## 60S ribosomal protein L7a (ZEAMMB73_Zm00001d031640) in Zea mays

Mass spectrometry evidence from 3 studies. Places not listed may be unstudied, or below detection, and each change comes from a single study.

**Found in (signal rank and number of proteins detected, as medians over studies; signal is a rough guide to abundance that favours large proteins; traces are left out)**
root — #1000 of 5200 (1 study)
leaf — #890 of 1700 (1 study)
embryo — #1000 of 1700 (1 study)

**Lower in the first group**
water stress vs well-watered — leaves of drought-sensitive popcorn inbred line L61 (Zea mays var. everta) — 5-fold (n=3)